## Gallus gallus TOMM40L Uncharacterized protein

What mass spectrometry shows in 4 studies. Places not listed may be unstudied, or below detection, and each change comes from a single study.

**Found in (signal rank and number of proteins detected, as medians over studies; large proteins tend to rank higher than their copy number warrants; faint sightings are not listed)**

- liver: #2800 of 5300 (1 study)
- chondrogenic micromass culture: #3500 of 5900 (1 study)
- bursa of Fabricius (Gallus gallus with Reticuloendotheliosis virus): #3900 of 5600 (1 study)

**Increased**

- chondrogenic micromass cultures from chicken embryonic limb bud chondroprogenitor cells | day 15 vs day 1 of chondrogenic culture | 2.6× (n=3)
- chondrogenic micromass cultures from chicken embryonic limb bud chondroprogenitor cells | day 6 vs day 1 of chondrogenic culture | 2.7× (n=3)

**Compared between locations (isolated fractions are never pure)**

- Gallus gallus embryo cells | migrasomes (collagen) vs cell body | 2× higher (n=3)
- Gallus gallus embryo cells | migrasomes (trypsin) vs cell body | 2.4× higher (n=2)